serC (Phosphoserine aminotransferase), Proteus mirabilis

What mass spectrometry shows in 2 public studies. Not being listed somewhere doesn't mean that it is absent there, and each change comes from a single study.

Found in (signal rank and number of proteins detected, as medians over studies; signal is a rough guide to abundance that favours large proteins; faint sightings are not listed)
- biofilm (Proteus mirabilis with Escherichia coli) | rank 160 of 5300 (1 study)
- biofilm (Proteus mirabilis with Escherichia coli with Enterococcus faecalis) | rank 180 of 5700 (1 study)
- biofilm (Proteus mirabilis with Enterococcus faecalis) | rank 200 of 5000 (1 study)
- cultured cells | rank 160 of 1700 (1 study)